# rpsR (Small ribosomal subunit protein bS18), Klebsiella pneumoniae

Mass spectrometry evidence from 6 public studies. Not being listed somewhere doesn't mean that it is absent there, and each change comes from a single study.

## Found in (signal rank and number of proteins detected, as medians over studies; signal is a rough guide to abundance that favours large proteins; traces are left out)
• cultured cells  rank 300 of 1700 (5 studies, 13 to 790)
• macrophages (Mus musculus with Klebsiella pneumoniae)  rank 3900 of 6400 (1 study)

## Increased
• cultured Klebsiella pneumoniae multi-drug resistant clinical isolate KC32 cells grown in LB broth | lyophilized vs flash-frozen cell pellets before bead-beating | 3.1x (n=5)
• cultured Klebsiella pneumoniae multi-drug resistant clinical isolate KC89 cells grown in LB broth | lyophilized vs flash-frozen cell pellets before bead-beating | 2.7x (n=3)